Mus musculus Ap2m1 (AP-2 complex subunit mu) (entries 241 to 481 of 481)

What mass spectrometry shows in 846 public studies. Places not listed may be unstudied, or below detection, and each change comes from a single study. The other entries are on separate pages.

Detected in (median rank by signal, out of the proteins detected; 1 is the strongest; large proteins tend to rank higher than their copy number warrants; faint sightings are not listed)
* T-cell blasts | rank 1100 of 4100 (1 study)
* lung adenocarcinoma cells | rank 1300 of 5500 (1 study)
* BV-2 cells | rank 1400 of 6100 (4 studies, 970 to 1700)
* cecum | rank 1200 of 4200 (1 study)
* osteoclasts | rank 1000 of 3400 (1 study)
* Th17 cells | rank 1200 of 4600 (2 studies, 980 to 1400)
* immortalized bone marrow-derived macrophages | rank 1200 of 4400 (5 studies, 810 to 2700)
* activated CD4+ T cells | rank 1200 of 4600 (2 studies)
* round spermatids | rank 1400 of 6100 (2 studies, 1300 to 1500)
* pancreatic epithelial cells | rank 1300 of 5400 (1 study)
* muscle | rank 1100 of 3500 (1 study)
* Ba/F3 cells | rank 1300 of 4900 (3 studies, 1100 to 1400)
* abscess interface (Mus musculus with Staphylococcus aureus) | rank 880 of 2200 (1 study)
* tibialis anterior muscle | rank 1000 of 3000 (1 study)
* kidney cortex | rank 790 of 1700 (2 studies, 720 to 850)
* AML cells | rank 1400 of 5600 (1 study)
* brown adipose tissue | rank 1300 of 4500 (10 studies, middle half 950 to 1400)
* pancreas | rank 1600 of 7000 (3 studies, 1300 to 1600)
* soleus muscle | rank 1300 of 4500 (6 studies, 710 to 1500)
* cortical projection neurons | rank 730 of 1400 (1 study)
* hematopoietic progenitor cells | rank 1600 of 6600 (1 study)
* saliva | rank 1000 of 2700 (1 study)
* synovial fluid | rank 870 of 2000 (1 study)
* retinal progenitor cells | rank 1400 of 4700 (1 study)
* EpH4 cells | rank 840 of 1800 (1 study)
* Paneth cells | rank 1400 of 4600 (1 study)
* B cells | rank 1600 of 6000 (3 studies, 990 to 2000)
* back skin | rank 1200 of 3600 (1 study)
* primary hepatocytes | rank 1400 of 4900 (2 studies, 750 to 2100)
* cornea | rank 690 of 1100 (1 study)
* tail tendon | rank 990 of 2300 (1 study)
* skeletal muscle | rank 1200 of 3500 (14 studies, middle half 990 to 1300)
* bone marrow pro/pre-B cells | rank 1400 of 4200 (1 study)
* Hepa 1-6 cells | rank 1700 of 6100 (2 studies, 1600 to 1800)
* oocytes | rank 1100 of 2800 (6 studies, 680 to 2100)
* Paneth cells (Mus musculus with Salmonella enterica) | rank 1500 of 4600 (1 study)
* activated splenocytes | rank 1600 of 5000 (1 study)
* sperm | rank 1400 of 4200 (3 studies, 1300 to 1800)
* Pfa1 embryonic fibroblasts | rank 960 of 1900 (1 study)
* monocytic MDSCs | rank 960 of 1900 (1 study)
* kidney abscess (Mus musculus with Staphylococcus aureus) | rank 1000 of 2100 (1 study)
* RAW264.7 cells (Mus musculus with Streptococcus suis) | rank 1200 of 2800 (1 study)
* prostate | rank 1200 of 3100 (2 studies, 1000 to 1500)
* gastrocnemius muscle | rank 1300 of 3400 (5 studies, 920 to 1800)
* lung tumor-derived cells | rank 960 of 1800 (1 study)
* Hoxb8-derived neutrophils | rank 1400 of 3900 (1 study)
* CT26 cells | rank 1000 of 2100 (1 study)
* MIN6 cells | rank 1700 of 5600 (2 studies, 680 to 2800)
* tendon | rank 1300 of 3000 (2 studies, 1100 to 1500)
* mini-oocytes | rank 1800 of 6000 (1 study)
* sublingual gland | rank 1400 of 3900 (1 study)
* intestinal crypts | rank 1400 of 3800 (2 studies, 610 to 2200)
* mammary tumor cells | rank 1200 of 2800 (2 studies, 1200 to 1300)
* submandibular gland | rank 1500 of 3900 (1 study)
* induced regulatory T cells | rank 1500 of 3800 (1 study)
* cortical GFP-negative cells | rank 1500 of 3900 (2 studies, 1200 to 1900)
* immortalized macrophages | rank 1400 of 3400 (2 studies, 1300 to 1500)
* blood plasma | rank 1200 of 2400 (1 study)
* Hoxb8-FL cells | rank 1300 of 2600 (1 study)
* RIL-175 cells | rank 1100 of 1900 (1 study)
* marginal zone B cells | rank 1800 of 4900 (1 study)
* splenic marginal zone B cells | rank 1800 of 4900 (1 study)
* full-grown oocytes | rank 1500 of 3200 (2 studies, 1300 to 1700)
* Hoxb8 progenitor cells | rank 1900 of 4800 (1 study)
* muscle-tendon junction | rank 1600 of 3400 (1 study)
* flexor digitorum brevis muscle | rank 1200 of 1700 (1 study)
* splenic CD4+ T cells | rank 1200 of 1700 (1 study)
* 3T3-L1 adipocytes | rank 1600 of 3000 (1 study)
* pre-B cells | rank 1600 of 3100 (1 study)
* bone marrow inflammatory monocytes | rank 2500 of 6700 (1 study)
* quadriceps muscle | rank 1800 of 3100 (3 studies, 1100 to 1900)
* preCFU-E bone marrow progenitors | rank 2200 of 4400 (1 study)
* heart infarct border zone | rank 1800 of 2900 (1 study)
* fetal liver HSPCs | rank 2200 of 3800 (1 study)
* preMegE bone marrow progenitors | rank 2500 of 4200 (1 study)
* spleen T cells | rank 2300 of 3300 (1 study)

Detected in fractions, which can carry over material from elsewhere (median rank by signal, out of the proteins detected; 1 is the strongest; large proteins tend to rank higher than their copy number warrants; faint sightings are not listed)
* lung, extracellular vesicles | rank 57 of 2600 (1 study)
* striatum synaptosomes, synaptosomes | rank 71 of 2500 (1 study)
* cortical neuron neurites, neurites | rank 110 of 4500 (1 study)
* cerebral cortex, synaptosomes | rank 130 of 6400 (2 studies, 120 to 140)
* hippocampus, cytosol | rank 160 of 7800 (1 study)
* hippocampus, P2 membrane fraction | rank 99 of 2900 (1 study)
* hippocampus, autophagic vesicles | rank 84 of 1800 (1 study)
* cerebral cortex, cytosol | rank 180 of 8200 (1 study)
* hippocampus, FACS-sorted mossy fiber synaptosomes | rank 110 of 2400 (1 study)
* cortical neurons, membranes | rank 99 of 1900 (1 study)
* brain, synaptoneurosomes | rank 160 of 4300 (1 study)
* cerebral cortex, synaptoneurosomes | rank 180 of 5500 (2 studies, 170 to 200)
* GT1-7 cells, mitochondria | rank 150 of 3400 (1 study)
* brain, membranes | rank 150 of 3700 (4 studies, 120 to 180)
* striatum, synaptosomes | rank 230 of 7800 (1 study)
* cortical neuron soma, soma | rank 200 of 5800 (1 study)
* striatum, crude synaptosomes | rank 79 of 830 (1 study)
* small intestinal epithelial cells, membranes | rank 220 of 6400 (1 study)
* GT1-7 cells, light organelle pellet | rank 160 of 3500 (1 study)
* cerebral cortex, synaptic fraction | rank 110 of 1700 (1 study)
* inferior colliculus, synaptosome-enriched P2 fraction | rank 190 of 4700 (1 study)
* synaptosomes | rank 140 of 2300 (2 studies, 130 to 140)
* E0771 LM2 cells, plasma membrane | rank 170 of 3300 (1 study)
* hippocampus, synaptosomes | rank 190 of 3900 (6 studies, 92 to 380)
* spinal cord, insoluble fraction | rank 200 of 3800 (1 study)
* cerebral cortex, synaptic membranes | rank 110 of 1100 (1 study)
* mesothelial cells, membranes | rank 260 of 6000 (1 study)
* forebrain, integral membranes | rank 150 of 1900 (1 study)
* striatum, synaptic membranes | rank 180 of 2700 (2 studies)
* brain, synaptosomes | rank 160 of 1800 (1 study)
* retina, membranes | rank 200 of 2600 (2 studies)
* MC3T3-E1 cells, matrix vesicles | rank 160 of 1600 (1 study)
* bone marrow-derived dendritic cells, phagosomes | rank 200 of 2300 (1 study)
* brain microvessels, microvascular fragments | rank 410 of 9100 (1 study)
* C2C12 cells, nucleus | rank 340 of 5800 (1 study)
* dermal microvascular endothelial cells, extracellular vesicles | rank 260 of 3300 (1 study)
* prefrontal cortex, synaptic membranes | rank 250 of 3100 (1 study)
* liver, extracellular matrix | rank 240 of 2800 (1 study)
* brain, extracellular vesicles | rank 190 of 1700 (4 studies, 120 to 370)
* hepatic stellate cells, membranes | rank 290 of 3900 (1 study)
* brain, mitochondria | rank 250 of 2700 (2 studies, 240 to 260)
* induced regulatory T cells, cell surface | rank 240 of 2400 (1 study)
* RAW264.7 cells, phagosomes | rank 260 of 2800 (1 study)
* hippocampus, synaptic membranes | rank 270 of 2900 (1 study)
* cerebellum, synaptic membranes | rank 280 of 3000 (1 study)
* leptotene/zygotene spermatocytes, chromatin | rank 210 of 1700 (1 study)
* Engelbreth-Holm-Swarm sarcoma, extracellular matrix | rank 230 of 1600 (1 study)
* forebrain excitatory neurons, nucleus | rank 260 of 2100 (1 study)
* retina photoreceptor segments, photoreceptor segments | rank 320 of 3000 (1 study)
* retina outer nuclear layer, outer nuclear layer | rank 340 of 3200 (1 study)
* placenta, extracellular vesicles | rank 210 of 1200 (1 study)
* T-cell blasts, exosomes | rank 350 of 3100 (1 study)
* brain, myelin | rank 240 of 1300 (2 studies, 210 to 260)
* splenic dendritic cells, plasma membrane | rank 240 of 1400 (1 study)
* striatum, synaptic mitochondria | rank 220 of 1000 (1 study)
* spleen, integral membranes | rank 330 of 2200 (1 study)
* primary myoblasts, cytoplasm | rank 440 of 3800 (1 study)
* bone marrow, membranes | rank 670 of 8500 (1 study)
* SCLC cells, extracellular vesicles | rank 360 of 2300 (1 study)
* cerebellar neurons, axons | rank 260 of 1100 (1 study)
* B16-F10 cells, protein aggregates | rank 280 of 1400 (1 study)
* striatum, extracellular vesicles | rank 220 of 790 (1 study)
* macrophages, ribosomes | rank 290 of 1400 (1 study)
* embryonic fibroblasts, membranes | rank 480 of 3700 (1 study)
* liver, post-nuclear supernatant | rank 500 of 3800 (1 study)
* lung, nuclear extract | rank 700 of 7400 (1 study)
* embryonic fibroblasts, chromatin gradient fraction 4 | rank 370 of 1900 (1 study)
* brain, pericentric heterochromatin | rank 470 of 2800 (1 study)
* heart left ventricle, soluble fraction | rank 550 of 3800 (1 study)
* heart, decellularized extracellular matrix | rank 470 of 2600 (1 study)
* kidney, extracted fraction | rank 440 of 2300 (1 study)
* MH-S cells, extracellular vesicles | rank 610 of 4300 (1 study)
* cortical neurons, axons | rank 320 of 1100 (1 study)
* small intestinal epithelial cells, cytosol | rank 680 of 4900 (1 study)
* C2C12 cells, cytoplasm | rank 810 of 6900 (1 study)
* stem cells, chromatin | rank 640 of 4300 (1 study)
* embryonic fibroblasts, chromatin gradient fraction 2 | rank 440 of 1900 (1 study)
* cortical cultures, culture medium | rank 500 of 2500 (1 study)
* lung, integral membranes | rank 470 of 2200 (1 study)
* bone marrow-derived macrophages, phagosomes | rank 470 of 2100 (1 study)
* astrocytes, culture medium | rank 620 of 3400 (1 study)
* frontal cortex, synaptosomes | rank 590 of 3000 (1 study)
* tail tendon, soluble fraction | rank 560 of 2600 (1 study)
* hippocampus, soluble fraction | rank 420 of 1500 (1 study)
* brain and spinal cord, myelin | rank 740 of 4400 (1 study)
* 9091 pancreatic cancer cells, culture medium | rank 590 of 2700 (1 study)
* brain, nucleus | rank 630 of 3100 (1 study)
* bone marrow neutrophils, neutrophil extracellular traps (Mus musculus with SFTS virus) | rank 740 of 4200 (1 study)
* liver, cytoplasm | rank 930 of 6600 (1 study)
* embryonic stem cells, nucleus | rank 950 of 6700 (1 study)
* bone marrow neutrophils, neutrophil extracellular traps | rank 800 of 4600 (1 study)
* cancer-associated fibroblasts, culture medium | rank 690 of 3400 (1 study)
* J774 macrophages, light membranes | rank 660 of 3100 (1 study)
* brown adipocytes, mitochondria | rank 680 of 3200 (1 study)
* embryonic stem cells, nuclear extract | rank 710 of 3200 (2 studies, 570 to 850)
* cortical cultures, culture medium (Mus musculus with Human alphaherpesvirus 1) | rank 640 of 2600 (1 study)
* epiblast stem cells, chromatin | rank 800 of 4000 (1 study)
* heart, membranes | rank 800 of 3800 (2 studies, 470 to 1100)
* bone marrow, cytoplasm | rank 1100 of 7300 (1 study)
* hepatic stellate cells, cytosol | rank 750 of 3100 (1 study)
* gonadal white adipocytes, culture medium | rank 1100 of 6900 (1 study)
* pluripotent stem cells, chromatin | rank 1000 of 5600 (1 study)
* T-cell blasts, T-cell immunological synaptosomes | rank 780 of 3300 (1 study)
* early differentiated embryonic stem cells, chromatin | rank 900 of 4200 (1 study)
* skeletal muscle, soluble fraction | rank 790 of 3100 (1 study)
* liver, nuclear extract | rank 1200 of 6500 (1 study)
* liver, membranes | rank 960 of 3500 (1 study)
* mesothelial cells, cytosol | rank 1100 of 4200 (1 study)
* brain endothelial cells, extracellular vesicles | rank 1200 of 4900 (1 study)
* pancreas, soluble fraction | rank 1100 of 4000 (1 study)
* kidney, nuclear extract | rank 1600 of 7200 (1 study)
* gastrocnemius muscle, soluble fraction | rank 1200 of 4300 (1 study)
* brown adipose tissue, mitochondria | rank 1300 of 4300 (1 study)
* embryonic stem cells, chromatin | rank 1900 of 7900 (1 study)

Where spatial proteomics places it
* plasma membrane | cortical neurons, liver

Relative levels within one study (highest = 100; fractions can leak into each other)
* brain 100, kidney 30, liver 26
* cultured microglia 100, microglia 46, BV-2 cells 40
* brain 100, kidney 30, liver 27
* brain 100, spleen 28, lung 27, bone marrow 27, down to skeletal muscle 5
* dorsal spinal cord 100, sciatic nerve 49, paw skin 44, dorsal root ganglion 43
* fractions of 4T1 cells: blebbisomes 100, motile vesicles 66, large extracellular vesicles 50, 2800 g pellet 45, down to small extracellular vesicles 31

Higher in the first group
* Myc knockout vs control — splenic follicular B cells from mice, sorted and activated in culture with anti-IgM and IL-4 for 24 h — 1.5-fold (n=3)
* blastocyst vs full-grown oocyte — blastocysts from C57BL/6J female x PWK/PhJ male mice, cultured in vitro from 8-cell embryos vs full-grown oocytes of C57BL/6J female mice — 2-fold (n=2)
* Compound 27 Elovl1 inhibitor (7 days) vs vehicle — membrane fraction of bone marrow cells from INR leukemic mice co-cultured with bone marrow endothelial cells — 1.7-fold (n=3)
* 4 weeks vs 1 week of age — brain of C57BL/6J mice — 2-fold (n=9)
* day 4 neutrophils vs day 0 progenitors, control cells — neutrophils differentiated from mouse Hoxb8 cells for 4 days vs mouse Hoxb8 cell-derived progenitors, before differentiation — 1.7-fold (n=3)
* Pam3CSK4 (100 ng/mL, 6 h) vs untreated — immortalized bone-marrow-derived macrophages from mice — 1.7-fold (n=3)
* transfected Kdo2-lipid A (1 ng/mL, 24 h) vs untreated — immortalized bone-marrow-derived macrophages from mice — 1.7-fold (n=3)
* Pam3CSK4 priming then transfected Kdo2-lipid A vs untreated — immortalized bone-marrow-derived macrophages from mice — 1.8-fold (n=3)
* Pam3CSK4 priming then transfected lipid IVa vs untreated — immortalized bone-marrow-derived macrophages from mice — 1.6-fold (n=3)
* differentiated enterocyte-like state (Wnt inhibition with IWP-2) vs crypt-like state (Wnt stimulation with CHIR99021) — mini-gut organoids grown from mouse Lgr5+ intestinal stem cells in Matrigel — 1.5-fold (n=3)
* differentiated (Wnt inhibition, IWP-2) vs crypt-like (Wnt stimulation, CHIR99021) — mini-gut organoids grown in Matrigel from mouse Lgr5+ intestinal stem cells — 1.6-fold (n=3)
* AML1-ETO-driven vs MLL-AF9-driven leukemia — leukemia stem cell-enriched GFP+Kit+ bone marrow cells from mice transplanted with LSK cells transduced with an oncogene — 2-fold (n=4)
* NPLC0393 vs no NPLC0393, both with CCl4 — liver of male C57BL/6 mice — 1.3-fold (n=3)
* IgE, IL-4 and IL-33 vs untreated — cultured primary mouse mast cells — 1.6-fold (n=4)
* p300/CBP double knockout (day 5) vs wild type — tibialis anterior skeletal muscle of adult mice — 1.4-fold (n=3)
* Mov10l1 conditional knockout vs littermate control — testes of adult mice — 2.6-fold (n=5)

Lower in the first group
* low-quality vs standard-quality feeder layer, medium at 6 h — conditioned medium of lethally irradiated mouse 3T3-J2 fibroblast feeder cells — 2.7-fold (n=3)
* low-quality vs standard-quality feeder layer, medium at 16 h — conditioned medium of lethally irradiated mouse 3T3-J2 fibroblast feeder cells — 2.5-fold (n=3)
* Dmxl1 and Dmxl2 double knockout vs control sgRNA — conditioned Opti-MEM medium (secretome) of doxycycline-induced Cas9 mouse embryonic fibroblasts — 2-fold (n=5)
* LPS (24 h) vs untreated — immortalized mouse macrophages (wild type) — 1.6-fold (n=3)
* LPS (24 h) vs untreated, in MARCKS knockout cells — immortalized mouse macrophages with CRISPR MARCKS knockout — 1.8-fold (n=3)
* day 21 vs day 7 of osteogenic differentiation — matrix vesicles isolated from extracellular matrix of MC3T3-E1 mouse osteoblast cultures — 3.3-fold (n=3)
* valinomycin with oleic acid vs valinomycin alone — mouse NIH-3T3 fibroblasts — 2.1-fold (n=3)
* glutamatergic neuron-specific Fbxo7 knockout vs wild type — synaptic membrane fraction from striatum of mice — 1.5-fold (n=3)

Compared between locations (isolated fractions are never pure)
* MoVes vs small EVs — extracellular vesicles from mouse 4T1 breast cancer cells — 2.3-fold higher (n=3)
* brain capillary fraction vs whole brain lysate — Mus musculus — 2.4-fold lower (n=4)
* isolated brain endothelial cells vs full brain tissue — Mus musculus — 2.4-fold lower (n=4)
* GFP-positive interneurons vs GFP-negative cells, both sham — Mus musculus — 1.8-fold lower (n=6)
* dorsal spinal cord vs dorsal root ganglia — Mus musculus — 2.4-fold higher (n=6)
* kidney vs brain — Mus musculus — 3.3-fold lower (n=2)
* kidney vs brain — Mus musculus — 3.4-fold lower (n=2)
* kidney vs liver, ZT7 — Mus musculus nuclear extract — 1.6-fold lower (n=3)
* liver vs brain — Mus musculus — 3.8-fold lower (n=2)
* lung vs kidney — Mus musculus — 1.5-fold higher (n=3)
* lung vs liver — Mus musculus membranes — 2.4-fold higher (n=3)
* nucleus vs whole cell input — mouse neural stem cells — 1.9-fold higher (n=4)
* nucleus vs cytosol — mouse neural stem cells — 1.9-fold higher (n=4)
* TIS vs parental cell lysate — Mus musculus T-cell blasts — 2.3-fold higher (n=3)
* exosomes vs parental cell lysate — Mus musculus T-cell blasts — 11-fold higher (n=3)
* TIS vs parental cell lysate — Mus musculus T-cell blasts — 6.6-fold higher (n=3)
* exosomes vs parental cell lysate — Mus musculus T-cell blasts — 3.3-fold higher (n=3)
* tendon vs central muscle — soleus muscle of mice, dissected into parts — 2.6-fold higher (n=4)

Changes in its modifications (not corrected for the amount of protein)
* T156 phosphorylation (P84091): BVD-523 vs no inhibitor, Erk1 R84S, day 3 — mouse NIH3T3 cell clones stably expressing human Erk1 — 1.9-fold lower (n=3)